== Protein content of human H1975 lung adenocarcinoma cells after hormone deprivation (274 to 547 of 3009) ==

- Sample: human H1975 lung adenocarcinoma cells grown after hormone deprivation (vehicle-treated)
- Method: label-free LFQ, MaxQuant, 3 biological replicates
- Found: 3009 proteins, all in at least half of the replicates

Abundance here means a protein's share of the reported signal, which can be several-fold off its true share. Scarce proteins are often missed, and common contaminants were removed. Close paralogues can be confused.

- DDX5 – Probable ATP-dependent RNA helicase DDX5; 0.069%
- ANP32B – Acidic leucine-rich nuclear phosphoprotein 32 family member B; 0.069%
- CNPY2 – Protein canopy homolog 2; 0.069%
- PSAP – Prosaposin; 0.069%
- HLA-A – HLA class I histocompatibility antigen, A alpha chain; 0.068%
- FSCN1 – Fascin; 0.068%
- RPL11 – Large ribosomal subunit protein uL5; 0.068%
- BSG – Basigin; 0.068%
- TUBA4A – Tubulin alpha-4A chain; 0.068%
- SRSF5 – Serine/arginine-rich splicing factor 5; 0.068%
- CTTN – Src substrate cortactin; 0.067%
- LGALS3 – Galectin-3; 0.067%
- CD59 – CD59 glycoprotein; 0.067%
- CCT5 – T-complex protein 1 subunit epsilon; 0.067%
- VDAC2 – Non-selective voltage-gated ion channel VDAC2; 0.067%
- NACA – Nascent polypeptide-associated complex subunit alpha, muscle-specific form; 0.067%
- NAMPT – Nicotinamide phosphoribosyltransferase; 0.067%
- MAP4 – Microtubule-associated protein 4; 0.066%
- PSMA5 – Proteasome subunit alpha type-5; 0.066%
- CAPG – Macrophage-capping protein; 0.066%
- MYH14 – Myosin-14; 0.066%, seen in 2 of 3
- RPS6 – Small ribosomal subunit protein eS6; 0.066%
- U2AF1 – Splicing factor U2AF 35 kDa subunit; 0.066%
- IARS1 – Isoleucine--tRNA ligase, cytoplasmic; 0.065%
- SH3BGRL3 – SH3 domain-binding glutamic acid-rich-like protein 3; 0.065%
- ITGB1 – Integrin beta-1; 0.065%
- ABRACL – Costars family protein ABRACL; 0.065%
- COX5B – Cytochrome c oxidase subunit 5B, mitochondrial; 0.065%
- RPS17 – Small ribosomal subunit protein eS17; 0.065%
- PPA1 – Inorganic pyrophosphatase; 0.064%
- CYB5B – Cytochrome b5 type B; 0.064%
- CAVIN1 – Caveolae-associated protein 1; 0.063%
- WARS1 – Tryptophan--tRNA ligase, cytoplasmic; 0.063%
- RPL31 – Large ribosomal subunit protein eL31; 0.063%
- RPS8 – Small ribosomal subunit protein eS8; 0.063%
- RBBP4 – Histone-binding protein RBBP4; 0.063%
- BTF3 – Transcription factor BTF3; 0.063%
- RPS3 – Small ribosomal subunit protein uS3; 0.062%
- RUVBL1 – RuvB-like 1; 0.062%
- MPRIP – Myosin phosphatase Rho-interacting protein; 0.062%
- HNRNPA0 – Heterogeneous nuclear ribonucleoprotein A0; 0.062%
- PLS3 – Plastin-3; 0.062%
- LRRFIP1 – Leucine-rich repeat flightless-interacting protein 1; 0.062%
- HDGF – Hepatoma-derived growth factor; 0.062%
- RBMX – RNA-binding motif protein, X chromosome; 0.061%
- DDX39B – Spliceosome RNA helicase DDX39B; 0.061%
- SUB1 – Activated RNA polymerase II transcriptional coactivator p15; 0.061%
- RPS15A – Small ribosomal subunit protein uS8; 0.061%
- EIF2S3/EIF2S3B – Eukaryotic translation initiation factor 2 subunit 3; 0.061%
- RPL14 – Large ribosomal subunit protein eL14; 0.06%
- CAPNS1 – Calpain small subunit 1; 0.06%
- SPTBN1 – Spectrin beta chain, non-erythrocytic 1; 0.06%
- RAB7A – Ras-related protein Rab-7a; 0.06%
- RRBP1 – Ribosome-binding protein 1; 0.06%
- S100A13 – Protein S100-A13; 0.059%
- CTSD – Cathepsin D; 0.059%
- RPN2 – Dolichyl-diphosphooligosaccharide--protein glycosyltransferase subunit 2; 0.058%
- FAU – Ubiquitin-like FUBI-ribosomal protein eS30 fusion protein; 0.058%
- RPL21 – Large ribosomal subunit protein eL21; 0.058%
- CKAP4 – Cytoskeleton-associated protein 4; 0.058%
- BCAP31 – B-cell receptor-associated protein 31; 0.058%
- CAPRIN1 – Caprin-1; 0.058%
- PSMC1 – 26S proteasome regulatory subunit 4; 0.058%
- CDV3 – Protein CDV3 homolog; 0.057%
- RPL35 – Large ribosomal subunit protein uL29; 0.057%
- ZYX – Zyxin; 0.057%
- CCT8 – T-complex protein 1 subunit theta; 0.057%
- HMGB2 – High mobility group protein B2; 0.057%
- LMNB1 – Lamin-B1; 0.057%
- RPN1 – Dolichyl-diphosphooligosaccharide--protein glycosyltransferase subunit 1; 0.056%
- DLD – Dihydrolipoyl dehydrogenase, mitochondrial; 0.056%
- RPL10 – Large ribosomal subunit protein uL16; 0.056%
- RPL27A – Large ribosomal subunit protein uL15; 0.056%
- PRDX6 – Peroxiredoxin-6; 0.056%
- CDC37 – Hsp90 co-chaperone Cdc37; 0.056%
- FKBP4 – Peptidyl-prolyl cis-trans isomerase FKBP4; 0.055%
- PSME1 – Proteasome activator complex subunit 1; 0.055%
- SARNP – SAP domain-containing ribonucleoprotein; 0.055%
- LASP1 – LIM and SH3 domain protein 1; 0.055%
- TWF1 – Twinfilin-1; 0.055%
- SRSF1 – Serine/arginine-rich splicing factor 1; 0.055%
- CHCHD3 – MICOS complex subunit MIC19; 0.054%
- PHB1 – Prohibitin 1; 0.054%
- MACROH2A1 – Core histone macro-H2A.1; 0.054%
- APEX1 – DNA repair nuclease/redox regulator APEX1; 0.054%
- CORO1B – Coronin-1B; 0.054%
- SND1 – Staphylococcal nuclease domain-containing protein 1; 0.054%
- GLUD1/GLUD2 – Glutamate dehydrogenase 1, mitochondrial; 0.054%
- CNN2 – Calponin-2; 0.054%
- RPL30 – Large ribosomal subunit protein eL30; 0.053%
- SLIRP – SRA stem-loop-interacting RNA-binding protein, mitochondrial; 0.053%
- CCT4 – T-complex protein 1 subunit delta; 0.053%
- RPL9 – Large ribosomal subunit protein uL6; 0.053%
- SSB – Lupus La protein; 0.053%
- RACK1 – Small ribosomal subunit protein RACK1; 0.053%
- SPAG5 – Sperm-associated antigen 5; 0.053%, seen in 2 of 3
- NES – Nestin; 0.053%
- MVP – Major vault protein; 0.052%
- EIF3I – Eukaryotic translation initiation factor 3 subunit I; 0.052%
- AKR1B1 – Aldo-keto reductase family 1 member B1; 0.052%
- RAD23B – UV excision repair protein RAD23 homolog B; 0.052%
- ISOC2 – Isochorismatase domain-containing protein 2; 0.052%
- NDUFAB1 – Acyl carrier protein, mitochondrial; 0.052%
- S100A16 – Protein S100-A16; 0.051%
- RBM8A – RNA-binding protein 8A; 0.051%
- RAB6A – Ras-related protein Rab-6A; 0.051%
- CAP1 – Adenylyl cyclase-associated protein 1; 0.051%
- JPT1 – Jupiter microtubule associated homolog 1; 0.051%
- MTHFD1 – C-1-tetrahydrofolate synthase, cytoplasmic; 0.051%
- ESYT1 – Extended synaptotagmin-1; 0.05%
- CAPZA2 – F-actin-capping protein subunit alpha-2; 0.05%
- HNRNPH2 – Heterogeneous nuclear ribonucleoprotein H2; 0.049%
- CPSF6 – Cleavage and polyadenylation specificity factor subunit 6; 0.049%
- PDLIM1 – PDZ and LIM domain protein 1; 0.049%
- FH – Fumarate hydratase, mitochondrial; 0.049%
- CAPZB – F-actin-capping protein subunit beta; 0.049%
- CTSB – Cathepsin B; 0.049%
- KARS1 – Lysine--tRNA ligase; 0.049%
- SEC61B – Protein transport protein Sec61 subunit beta; 0.049%
- TIMM13 – Mitochondrial import inner membrane translocase subunit Tim13; 0.049%
- RPS9 – Small ribosomal subunit protein uS4; 0.049%
- PSMC2 – 26S proteasome regulatory subunit 7; 0.049%
- ELOB – Elongin-B; 0.049%
- EPRS1 – Bifunctional glutamate/proline--tRNA ligase; 0.049%
- U2AF2 – Splicing factor U2AF 65 kDa subunit; 0.049%
- RTCB – RNA-splicing ligase RtcB homolog; 0.049%
- ACADVL – Very long-chain specific acyl-CoA dehydrogenase, mitochondrial; 0.049%
- PSMB2 – Proteasome subunit beta type-2; 0.049%
- RPS26/RPS26P11 – Small ribosomal subunit protein eS26; 0.049%
- DPP3 – Dipeptidyl peptidase 3; 0.049%
- ACTR1A – Alpha-centractin; 0.048%
- MT-CO2 – Cytochrome c oxidase subunit 2; 0.048%
- G3BP2 – Ras GTPase-activating protein-binding protein 2; 0.048%
- CCT7 – T-complex protein 1 subunit eta; 0.048%
- ALDOC – Fructose-bisphosphate aldolase C; 0.048%
- ANPEP – Aminopeptidase N; 0.048%
- TUBA1C – Tubulin alpha-1C chain; 0.048%
- ARPC3 – Actin-related protein 2/3 complex subunit 3; 0.048%
- GPI – Glucose-6-phosphate isomerase; 0.048%
- RPL13A – Large ribosomal subunit protein uL13; 0.048%
- LRPPRC – Leucine-rich PPR motif-containing protein, mitochondrial; 0.047%
- PRPS1 – Ribose-phosphate pyrophosphokinase 1; 0.047%
- NSFL1C – NSFL1 cofactor p47; 0.047%
- RPL36 – Large ribosomal subunit protein eL36; 0.047%
- GNB2 – Guanine nucleotide-binding protein G(I)/G(S)/G(T) subunit beta-2; 0.047%
- FASN – Fatty acid synthase; 0.047%
- UPP1 – Uridine phosphorylase 1; 0.047%
- RPS10/RPS10P5 – Small ribosomal subunit protein eS10; 0.047%
- TPD52L2 – Tumor protein D54; 0.047%
- PRDX2 – Peroxiredoxin-2; 0.047%
- ERP29 – Endoplasmic reticulum resident protein 29; 0.046%
- HSPA4 – Heat shock 70 kDa protein 4; 0.046%
- CALD1 – Caldesmon; 0.046%
- ST13/ST13P5/ST13P4 – Hsc70-interacting protein; 0.046%
- FUBP1 – Far upstream element-binding protein 1; 0.046%
- NASP – Nuclear autoantigenic sperm protein; 0.046%
- TRAP1 – Heat shock protein 75 kDa, mitochondrial; 0.046%
- NEDD8 – Ubiquitin-like protein NEDD8; 0.046%
- AK2 – Adenylate kinase 2, mitochondrial; 0.045%
- ELAVL1 – ELAV-like protein 1; 0.045%
- IFITM3 – Interferon-induced transmembrane protein 3; 0.045%
- MYL9 – Myosin regulatory light polypeptide 9; 0.045%
- NPC2 – NPC intracellular cholesterol transporter 2; 0.045%
- DBN1 – Drebrin; 0.045%
- TBCA – Tubulin-specific chaperone A; 0.045%
- RPS24 – Small ribosomal subunit protein eS24; 0.045%
- ARF1/ARF3 – ADP-ribosylation factor 1; 0.045%
- DYNC1H1 – Cytoplasmic dynein 1 heavy chain 1; 0.044%
- PEA15 – Astrocytic phosphoprotein PEA-15; 0.044%
- IQGAP1 – Ras GTPase-activating-like protein IQGAP1; 0.044%
- SNRPD2 – Small nuclear ribonucleoprotein Sm D2; 0.044%
- GRPEL1 – GrpE protein homolog 1, mitochondrial; 0.044%
- SF1 – Splicing factor 1; 0.044%
- ADAR – Double-stranded RNA-specific adenosine deaminase; 0.044%
- RPL28 – Large ribosomal subunit protein eL28; 0.044%
- NQO1 – NAD(P)H dehydrogenase [quinone] 1; 0.044%
- GDI2 – Rab GDP dissociation inhibitor beta; 0.044%
- CBX5 – Chromobox protein homolog 5; 0.044%
- TUBB6 – Tubulin beta-6 chain; 0.043%
- ILF2 – Interleukin enhancer-binding factor 2; 0.043%
- BCCIP – BRCA2 and CDKN1A-interacting protein; 0.043%
- RHOA – Transforming protein RhoA; 0.043%
- ATP1A1 – Sodium/potassium-transporting ATPase subunit alpha-1; 0.043%
- PSMD11 – 26S proteasome non-ATPase regulatory subunit 11; 0.043%
- VARS1 – Valine--tRNA ligase; 0.043%
- HNRNPH3 – Heterogeneous nuclear ribonucleoprotein H3; 0.043%
- SF3B2 – Splicing factor 3B subunit 2; 0.043%
- PSMC6 – 26S proteasome regulatory subunit 10B; 0.043%
- WDR1 – WD repeat-containing protein 1; 0.043%
- POR – NADPH--cytochrome P450 reductase; 0.043%
- RBBP7 – Histone-binding protein RBBP7; 0.042%
- EWSR1 – RNA-binding protein EWS; 0.042%
- SLC25A6 – ADP/ATP translocase 3; 0.042%
- RALY – RNA-binding protein Raly; 0.042%
- EIF3B – Eukaryotic translation initiation factor 3 subunit B; 0.042%
- MRPL12 – Large ribosomal subunit protein bL12m; 0.042%
- UBE2M – NEDD8-conjugating enzyme Ubc12; 0.042%
- EIF6 – Eukaryotic translation initiation factor 6; 0.042%
- SRSF10 – Serine/arginine-rich splicing factor 10; 0.042%
- SF3B1 – Splicing factor 3B subunit 1; 0.041%
- PPIF – Peptidyl-prolyl cis-trans isomerase F, mitochondrial; 0.041%
- RPL26 – Large ribosomal subunit protein uL24; 0.041%
- CDK12 – Cyclin-dependent kinase 12; 0.041%
- ARF4 – ADP-ribosylation factor 4; 0.041%
- PPP1R14B – Protein phosphatase 1 regulatory subunit 14B; 0.041%
- PARP1 – Poly [ADP-ribose] polymerase 1; 0.041%
- BOLA2 – BolA-like protein 2; 0.041%
- PRPF19 – Pre-mRNA-processing factor 19; 0.041%
- TIMM9 – Mitochondrial import inner membrane translocase subunit Tim9; 0.041%
- SNU13 – NHP2-like protein 1; 0.041%
- PPM1G – Protein phosphatase 1G; 0.04%
- RAB5C – Ras-related protein Rab-5C; 0.04%
- RPL32 – Large ribosomal subunit protein eL32; 0.04%
- TRA2B – Transformer-2 protein homolog beta; 0.04%
- MYOF – Myoferlin; 0.04%
- COX6B1 – Cytochrome c oxidase subunit 6B1; 0.04%
- DDX6 – Probable ATP-dependent RNA helicase DDX6; 0.04%
- ACLY – ATP-citrate synthase; 0.04%
- TOMM22 – Mitochondrial import receptor subunit TOM22 homolog; 0.04%
- TMEM109 – Voltage-gated monoatomic cation channel TMEM109; 0.04%
- GOT1 – Aspartate aminotransferase, cytoplasmic; 0.04%
- DDX1 – ATP-dependent RNA helicase DDX1; 0.04%
- SP100 – Nuclear autoantigen Sp-100; 0.04%
- STOML2 – Stomatin-like protein 2, mitochondrial; 0.04%
- EHD1 – EH domain-containing protein 1; 0.04%
- ALCAM – CD166 antigen; 0.04%
- ATP5PD – ATP synthase peripheral stalk subunit d, mitochondrial; 0.039%
- UQCRC2 – Cytochrome b-c1 complex subunit 2, mitochondrial; 0.039%
- CTNNA1 – Catenin alpha-1; 0.039%
- RCC1 – Regulator of chromosome condensation; 0.039%
- ATP5PB – ATP synthase peripheral stalk subunit b, mitochondrial; 0.039%
- TPM2 – Tropomyosin beta chain; 0.039%
- MCM4 – DNA replication licensing factor MCM4; 0.039%
- PMPCA – Mitochondrial-processing peptidase subunit alpha; 0.039%
- VCL – Vinculin; 0.039%
- LMNB2 – Lamin-B2; 0.039%
- PYGB – Glycogen phosphorylase, brain form; 0.039%
- SRRM2 – Serine/arginine repetitive matrix protein 2; 0.039%
- GLRX3 – Glutaredoxin-3; 0.039%
- PSMA1 – Proteasome subunit alpha type-1; 0.038%
- DDX3X – ATP-dependent RNA helicase DDX3X; 0.038%
- TMED10 – Transmembrane emp24 domain-containing protein 10; 0.038%
- PAFAH1B2 – Platelet-activating factor acetylhydrolase IB subunit alpha2; 0.038%
- ERO1A – ERO1-like protein alpha; 0.038%
- RAC1/RAC3 – Ras-related C3 botulinum toxin substrate 1; 0.038%
- PSMD4 – 26S proteasome non-ATPase regulatory subunit 4; 0.038%
- CSTB – Cystatin-B; 0.038%
- TOP2A – DNA topoisomerase 2-alpha; 0.038%
- EFHD2 – EF-hand domain-containing protein D2; 0.038%
- CHCHD2/CHCHD2P9 – Coiled-coil-helix-coiled-coil-helix domain-containing protein 2; 0.038%
- HDAC1 – Histone deacetylase 1; 0.038%
- CT45A1/CT45A3/CT45A5/… – Cancer/testis antigen family 45 member A1; 0.038%
- CSE1L – Exportin-2; 0.038%
- MTPN – Myotrophin; 0.037%
- LAMP2 – Lysosome-associated membrane glycoprotein 2; 0.037%
- RBM14 – RNA-binding protein 14; 0.037%
- SSR4 – Translocon-associated protein subunit delta; 0.037%
- RUVBL2 – RuvB-like 2; 0.037%
- TMEM43 – Transmembrane protein 43; 0.037%
- EIF5 – Eukaryotic translation initiation factor 5; 0.037%
- AIMP2 – Aminoacyl tRNA synthase complex-interacting multifunctional protein 2; 0.037%
- PCNP – PEST proteolytic signal-containing nuclear protein; 0.037%
- NUDC – Nuclear migration protein nudC; 0.037%
- DARS1 – Aspartate--tRNA ligase, cytoplasmic; 0.037%
- EIF4G1 – Eukaryotic translation initiation factor 4 gamma 1; 0.037%
- MCM7 – DNA replication licensing factor MCM7; 0.037%
- ACO2 – Aconitate hydratase, mitochondrial; 0.037%
- EPCAM – Epithelial cell adhesion molecule; 0.037%
- HNRNPR – Heterogeneous nuclear ribonucleoprotein R; 0.036%
- DDX21 – Nucleolar RNA helicase 2; 0.036%
- CORO1C – Coronin-1C; 0.036%
- CDH1 – Cadherin-1; 0.036%
- SRI – Sorcin; 0.036%
- LSM5 – U6 snRNA-associated Sm-like protein LSm5; 0.036%